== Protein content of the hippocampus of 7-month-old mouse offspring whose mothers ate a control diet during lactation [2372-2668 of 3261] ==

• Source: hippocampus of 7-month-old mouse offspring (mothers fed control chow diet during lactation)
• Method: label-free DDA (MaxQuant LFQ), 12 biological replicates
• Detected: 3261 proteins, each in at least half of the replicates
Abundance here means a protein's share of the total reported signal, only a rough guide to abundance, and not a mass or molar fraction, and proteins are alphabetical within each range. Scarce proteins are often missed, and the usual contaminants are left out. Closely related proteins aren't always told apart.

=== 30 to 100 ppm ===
Uncharacterized protein C2orf72 homolog (2810459M11Rik); Alanyl-tRNA editing protein Aarsd1 (Aarsd1); Mitochondrial potassium channel ATP-binding subunit (Abcb8); ATP-binding cassette sub-family F member 2 (Abcf2); Tyrosine-protein kinase ABL2 (Abl2); Short-chain specific acyl-CoA dehydrogenase, mitochondrial (Acads); Acyl-CoA-binding domain-containing protein 6 (Acbd6); Malonate--CoA ligase ACSF3, mitochondrial (Acsf3); Long-chain-fatty-acid--CoA ligase 4 (Acsl4); Actin-like protein 6B (Actl6b); Adenylate cyclase type 1 (Adcy1); Adhesion G protein-coupled receptor B2 (Adgrb2); Adhesion G protein-coupled receptor B3 (Adgrb3); 2-aminoethanethiol dioxygenase (Ado); ADP-ribosylhydrolase ARH3 (Adprs); Proteasomal ubiquitin receptor ADRM1 (Adrm1); Protein argonaute-2 (Ago2); Agrin (Agrn); Apoptosis-inducing factor 3 (Aifm3); AH receptor-interacting protein (Aip); RAC-alpha serine/threonine-protein kinase (Akt1); Delta-1-pyrroline-5-carboxylate synthase (Aldh18a1); Ankyrin-1 (Ank1); Acidic leucine-rich nuclear phosphoprotein 32 family member B (Anp32b); Annexin A2 (Anxa2).
AP-3 complex subunit sigma-1 (Ap3s1); Amyloid-beta A4 precursor protein-binding family A member 1 (Apba1); Amyloid-beta A4 precursor protein-binding family A member 2 (Apba2); Amyloid beta precursor like protein 1 (Aplp1); Amyloid beta precursor like protein 2 (Aplp2); DCC-interacting protein 13-beta (Appl2); ADP-ribosylation factor GTPase-activating protein 2 (Arfgap2); Arpin (Arpin); Arylsulfatase A (Arsa); Asparagine synthetase [glutamine-hydrolyzing] (Asns); Tether containing UBX domain for GLUT4 (Aspscr1); Cysteine protease ATG4B (Atg4b); Ataxin-2 (Atxn2); Ataxin-2-like protein (Atxn2l); BRISC and BRCA1-A complex member 1 (Babam1); 2-oxoisovalerate dehydrogenase subunit alpha, mitochondrial (Bckdha); Bcl-2-like protein 13 (Bcl2l13); Bcl-2-associated transcription factor 1 (Bclaf1); Mitochondrial chaperone BCS1 (Bcs1l); Brain-enriched guanylate kinase-associated protein (Begain); Bridge-like lipid transfer protein family member 3B (Bltp3b); Bisphosphoglycerate mutase (Bpgm); Lys-63-specific deubiquitinase BRCC36 (Brcc3); Voltage-dependent calcium channel subunit alpha-2/delta-2 (Cacna2d2); Voltage-dependent L-type calcium channel subunit beta-3 (Cacnb3).
Calcium/calmodulin-dependent protein kinase type 1 (Camk1); Calmodulin-regulated spectrin-associated protein 2 (Camsap2); Cysteine--tRNA ligase, cytoplasmic (Cars1); Coiled-coil domain-containing protein 127 (Ccdc127); Coiled-coil domain-containing protein 22 (Ccdc22); PAT complex subunit CCDC47 (Ccdc47); ADP-ribosyl cyclase/cyclic ADP-ribose hydrolase 1 (Cd38); Serine/threonine-protein kinase MRCK alpha (Cdc42bpa); CUGBP Elav-like family member 4 (Celf4); Centrosomal protein of 170 kDa protein B (Cep170b); Carboxylesterase 1C (Ces1c); Centrin-2 (Cetn2); Cilia- and flagella-associated protein 36 (Cfap36); Craniofacial development protein 1 (Cfdp1); Mitochondrial intermembrane space import and assembly protein 40 (Chchd4); Secretogranin-1 (Chgb); Chitinase domain-containing protein 1 (Chid1); Claudin-11 (Cldn11); Chloride intracellular channel protein 1 (Clic1); Carboxypeptidase M (Cpm); Copine-2 (Cpne2); Oxygen-dependent coproporphyrinogen-III oxidase, mitochondrial (Cpox); Protein cereblon (Crbn); Protein disulfide isomerase Creld1 (Creld1); Quinone oxidoreductase-like protein 1 (Cryzl1).
Cold shock domain-containing protein C2 (Csdc2); Tyrosine-protein kinase CSK (Csk); Casein kinase I isoform delta (Csnk1d); Casein kinase I isoform gamma-3 (Csnk1g3/Csnk1g2); Catenin alpha-1 (Ctnna1); Lysosomal protective protein (Ctsa); Disabled homolog 2-interacting protein (Dab2ip); Protein DDI1 homolog 2 (Ddi2); Density-regulated protein (Denr); Diacylglycerol kinase theta (Dgkq); ATP synthase subunit s, mitochondrial (Dmac2l); Dystrophin (Dmd); Dystrophia myotonica WD repeat-containing protein (Dmwd); DnaJ homolog subfamily B member 11 (Dnajb11); Dedicator of cytokinesis protein 3 (Dock3); Dedicator of cytokinesis protein 7 (Dock7); Developmentally-regulated GTP-binding protein 2 (Drg2); Enoyl-CoA delta isomerase 2 (Eci2); Evolutionarily conserved signaling intermediate in Toll pathway, mitochondrial (Ecsit); Eukaryotic translation elongation factor 1 epsilon-1 (Eef1e1); Translation initiation factor eIF2B subunit gamma (Eif2b3); Eukaryotic translation initiation factor 3 subunit J-A (Eif3j1/Eif3j2); Eukaryotic translation initiation factor 4 gamma 2 (Eif4g2); Eukaryotic translation initiation factor 5B (Eif5b); ELAV-like protein 3 (Elavl3).
Elongator complex protein 1 (Elp1); Exocyst complex component 6B (Exoc6b); Exocyst complex component 7 (Exoc7); RNA 2'-O-methyltransferase FBLL1 (Fbll1); Four and a half LIM domains protein 2 (Fhl2); Filamin-A (Flna); Ras GTPase-activating protein-binding protein 1 (G3bp1); Gamma-aminobutyric acid receptor subunit alpha-5 (Gabra5); Guanidinoacetate N-methyltransferase (Gamt); Non-lysosomal glucosylceramidase (Gba2); 1,4-alpha-glucan-branching enzyme (Gbe1); GDP-L-fucose synthase (Gfus); ADP-ribosylation factor-binding protein GGA1 (Gga1); ADP-ribosylation factor-binding protein GGA3 (Gga3); Glucosamine-6-phosphate deaminase 2 (Gnpda2); Alanine aminotransferase 1 (Gpt); Metabotropic glutamate receptor 1 (Grm1); GTP-binding protein 1 (Gtpbp1); Hydroxyacylglutathione hydrolase-like protein (Haghl); Hyaluronan and proteoglycan link protein 2 (Hapln2); Potassium/sodium hyperpolarization-activated cyclic nucleotide-gated channel 2 (Hcn2); Histone deacetylase 11 (Hdac11); Protein deacetylase HDAC6 (Hdac6); E3 ubiquitin-protein ligase HECW2 (Hecw2); Huntingtin-interacting protein 1-related protein (Hip1r).
Histamine N-methyltransferase (Hnmt); Estradiol 17-beta-dehydrogenase 11 (Hsd17b11); Hydroxysteroid dehydrogenase-like protein 2 (Hsdl2); Serine protease HTRA2, mitochondrial (Htra2); Isopentenyl-diphosphate Delta-isomerase 1 (Idi1); Inosine-5'-monophosphate dehydrogenase 2 (Impdh2); Immunity-related GTPase family Q protein (Irgq); Iron-sulfur cluster assembly 2 homolog, mitochondrial (Isca2); IST1 homolog (Ist1); T-cell immunomodulatory protein (Itfg1); Integrin beta-1 (Itgb1); Potassium voltage-gated channel subfamily A member 4 (Kcna4); A-type potassium channel modulatory protein KCNIP2 (Kcnip2); Kinesin-like protein KIF3A (Kif3a); Kinesin-like protein KIF3B (Kif3b); Lysosome-associated membrane glycoprotein 2 (Lamp2); Vesicular integral-membrane protein VIP36 (Lman2); Serine/threonine-protein kinase LMTK3 (Lmtk3); Volume-regulated anion channel subunit LRRC8A (Lrrc8a); Leucine-rich repeat transmembrane neuronal protein 1 (Lrrtm1); Putative RNA-binding protein Luc7-like 2 (Luc7l2); LysM and putative peptidoglycan-binding domain-containing protein 2 (Lysmd2); Leucine zipper transcription factor-like protein 1 (Lztfl1); Core histone macro-H2A.2 (Macroh2a2); m-AAA protease-interacting protein 1, mitochondrial (Maip1).
MAP7 domain-containing protein 2 (Map7d2); Acyl-coenzyme A thioesterase MBLAC2 (Mblac2); Methionine aminopeptidase 2 (Metap2); Calcium uptake protein 1, mitochondrial (Micu1); Ubiquitin carboxyl-terminal hydrolase MINDY-1 (Mindy1); Malectin (Mlec); Myosin phosphatase Rho-interacting protein (Mprip); Phosphatidylinositol-3,5-bisphosphate 3-phosphatase MTMR2 (Mtmr2); Myotubularin-related protein 9 (Mtmr9); Metaxin (Mtx3); Myosin-11 (Myh11); Alpha-N-acetylgalactosaminidase (Naga); N-acetylneuraminate-9-phosphate synthase (Nans); BOS complex subunit NCLN (Ncln); Neogenin (Neo1); NHS-like protein 2 (Nhsl2); Nidogen-1 (Nid1); Nucleoside diphosphate kinase 3 (Nme3); Glycylpeptide N-tetradecanoyltransferase 2 (Nmt2); Nuclear receptor-binding protein 2 (Nrbp2); Nuclear pore complex protein Nup93 (Nup93); Oxysterol-binding protein-related protein 11 (Osbpl11); Oxysterol-binding protein-related protein 2 (Osbpl2); Oxysterol-binding protein-related protein 6 (Osbpl6); Oxysterol-binding protein-related protein 8 (Osbpl8).
Protein OSCP1 (Oscp1); Polyadenylate-binding protein-interacting protein 1 (Paip1); Mitochondrial import inner membrane translocase subunit TIM16 (Pam16); Bifunctional 3'-phosphoadenosine 5'-phosphosulfate synthase 1 (Papss1); 3',5'-cyclic-AMP phosphodiesterase 4D (Pde4d); [Pyruvate dehydrogenase [acetyl-transferring]]-phosphatase 1, mitochondrial (Pdp1); CDP-diacylglycerol--glycerol-3-phosphate 3-phosphatidyltransferase, mitochondrial (Pgs1); Phosphoinositide 3-kinase regulatory subunit 4 (Pik3r4); Phosphatidylinositol transfer protein beta isoform (Pitpnb); Putative phospholipase B-like 2 (Plbd2); Plexin-B2 (Plxnb2); Mitochondrial-processing peptidase subunit beta (Pmpcb); Calcium-independent phospholipase A2-gamma (Pnpla8); Pyridoxine-5'-phosphate oxidase (Pnpo); Protein phosphatase 1 regulatory subunit 14A (Ppp1r14a); Serine/threonine-protein phosphatase 2A 56 kDa regulatory subunit beta isoform (Ppp2r5b); Serine/threonine-protein phosphatase 6 regulatory subunit 3 (Ppp6r3); Guanine nucleotide-exchange factor SEC12 (Preb); 5'-AMP-activated protein kinase catalytic subunit alpha-1 (Prkaa1); Pre-mRNA-processing factor 40 homolog A (Prpf40a); Pre-mRNA-processing-splicing factor 8 (Prpf8); Proteasome inhibitor PI31 subunit (Psmf1); Phosphatidylinositol 3,4,5-trisphosphate 3-phosphatase and dual-specificity protein phosphatase PTEN (Pten); Prostaglandin reductase 2 (Ptgr2); Receptor-type tyrosine-protein phosphatase N2 (Ptprn2).
Uncharacterized protein C1orf198 homolog (Q8C3W1); R3hdm1 protein (R3hdm1); Rab11 family-interacting protein 2 (Rab11fip2); Ras-related protein Rab-33B (Rab33b); Ras-related C3 botulinum toxin substrate 3 (Rac3); mRNA export factor (Rae1); Ras GTPase-activating protein 1 (Rasa1); RNA-binding protein 14 (Rbm14); Receptor expression-enhancing protein 2 (Reep2); RalBP1-associated Eps domain-containing protein 1 (Reps1); RalBP1-associated Eps domain-containing protein 2 (Reps2); RNA-binding protein with serine-rich domain 1 (Rnps1); RNA-binding protein Ro60 (RO60); Roundabout homolog 2 (Robo2); Ribosomal protein eL22-like 1 (Rpl22l1); Regulatory-associated protein of mTOR (Rptor); RNA 3'-terminal phosphate cyclase (RtcA); NAD(P)H oxidoreductase RTN4IP1, mitochondrial (Rtn4ip1); NAD(+) hydrolase SARM1 (Sarm1); Ribosome maturation protein SBDS (Sbds); Lysosome membrane protein 2 (Scarb2); Sec1 family domain-containing protein 1 (Scfd1); Sodium channel protein type 8 subunit alpha (Scn8a); Syntenin-1 (Sdcbp); Epimerase family protein SDR39U1 (Sdr39u1).
SEC24 homolog B, COPII coat complex component (Sec24b); Nucleoporin SEH1 (Seh1l); Splicing factor 3A subunit 3 (Sf3a3); Small G protein signaling modulator 1 (Sgsm1); SH2 domain-containing protein 5 (Sh2d5); Mitochondrial uncoupling protein 4 (Slc25a27); Mitochondrial coenzyme A transporter SLC25A42 (Slc25a42); Proton myo-inositol cotransporter (Slc2a13); Proton-coupled zinc antiporter SLC30A9, mitochondrial (Slc30a9); Sodium-coupled neutral amino acid transporter 3 (Slc38a3); Large neutral amino acids transporter small subunit 2 (Slc7a8); SWI/SNF-related matrix-associated actin-dependent regulator of chromatin subfamily A member 4 (Smarca4); Sphingomyelin phosphodiesterase (Smpd1); Protein-lysine N-trimethyltransferase SMYD5 (Smyd5); Gamma-synuclein (Sncg); U1 small nuclear ribonucleoprotein A (Snrpa); Sorting nexin-4 (Snx4); Spartin (Spart); Cytospin-B (Specc1); Sphingosine kinase 2 (Sphk2); SPRY domain-containing protein 4 (Spryd4); SRSF protein kinase 2 (Srpk2); Serine/arginine-rich splicing factor 10 (Srsf10); Serine and arginine-rich splicing factor 11 (Srsf11); Translocon-associated protein subunit delta (Ssr4).
Stromal interaction molecule 2 (Stim2); Dolichyl-diphosphooligosaccharide--protein glycosyltransferase subunit STT3B (Stt3b); Syntaxin-16 (Stx16); Syntaxin-binding protein 3 (Stxbp3); Transcription elongation factor SPT5 (Supt5h); Surfeit locus protein 4 (Surf4); Synapse-associated protein 1 (Syap1); Synaptotagmin-17 (Syt17); Translational activator of cytochrome c oxidase 1 (Taco1); Serine/threonine-protein kinase TAO1 (Taok1); Threonine--tRNA ligase 2, cytoplasmic (Tars3); TBC1 domain family member 9B (Tbc1d9b); Nucleolysin TIAR (Tial1); Tubulointerstitial nephritis antigen-like (Tinagl1); Transmembrane 9 superfamily member 2 (Tm9sf2); Methyltransferase like 7A1 (Tmt1a); Trafficking protein particle complex subunit 1 (Trappc1); Trafficking protein particle complex subunit 10 (Trappc10); Trafficking protein particle complex subunit 11 (Trappc11); Trafficking protein particle complex subunit 2 (Trappc2); Trafficking protein particle complex subunit 5 (Trappc5); Trafficking protein particle complex 8 (Trappc8); E3 ubiquitin-protein ligase TRIM32 (Trim32); CCA tRNA nucleotidyltransferase 1, mitochondrial (Trnt1); Tubulin--tyrosine ligase-like protein 12 (Ttll12).
Alpha-tocopherol transfer protein-like (Ttpal); Tubulin gamma-1 chain (Tubg1/Tubg2); Thioredoxin domain-containing protein 5 (Txndc5); Ubiquitin-like modifier-activating enzyme 6 (Uba6); UBX domain-containing protein 1 (Ubxn1); Ubiquitin carboxyl-terminal hydrolase isozyme L5 (Uchl5); Uridine-cytidine kinase-like 1 (Uckl1); Ubiquitin recognition factor in ER-associated degradation protein 1 (Ufd1); Vascular cell adhesion protein 1 (Vcam1); Vacuolar protein sorting-associated protein 16 homolog (Vps16); Vacuolar protein-sorting-associated protein 25 (Vps25); Vacuolar protein sorting-associated protein 33B (Vps33b); Vesicle transport through interaction with t-SNAREs homolog 1A (Vti1a); von Willebrand factor A domain-containing protein 5A (Vwa5a); WD repeat-containing protein 44 (Wdr44); WD repeat-containing protein 82 (Wdr82); WD repeat-containing protein 91 (Wdr91); Serine/threonine-protein kinase WNK2 (Wnk2); Protein zer-1 homolog (Zer1); Zinc finger RNA-binding protein (Zfr); Protein ZNRD2 (Znrd2).

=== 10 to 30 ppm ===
Probable thioesterase PNKD (Pnkd).